VAT1L (Vesicle amine transport protein 1 homolog (T. californica)-like), Bos taurus [Q29RL6]

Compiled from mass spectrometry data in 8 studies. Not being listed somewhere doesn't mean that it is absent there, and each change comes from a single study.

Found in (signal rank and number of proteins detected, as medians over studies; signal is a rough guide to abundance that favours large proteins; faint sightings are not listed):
arcuate nucleus | no. 290 of 4300 (1 study)
vitreous humor | no. 240 of 1200 (1 study)
cerebral cortex | no. 390 of 1200 (1 study)
anterior pituitary | no. 1100 of 3800 (1 study)
granulosa cells | no. 1300 of 4100 (1 study)
milk somatic cells | no. 850 of 1500 (1 study)
myoblasts | no. 2800 of 4800 (1 study)

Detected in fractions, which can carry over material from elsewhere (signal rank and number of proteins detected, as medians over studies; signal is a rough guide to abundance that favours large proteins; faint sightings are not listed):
vitreous humor, extracellular vesicles | no. 57 of 970 (1 study)
rod outer segments, membranes | no. 840 of 2900 (1 study)

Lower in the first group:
anterior pituitary gland of 21-week-old Angus heifer calves | high plane of nutrition vs moderate plane of nutrition | 1.8-fold (n=12)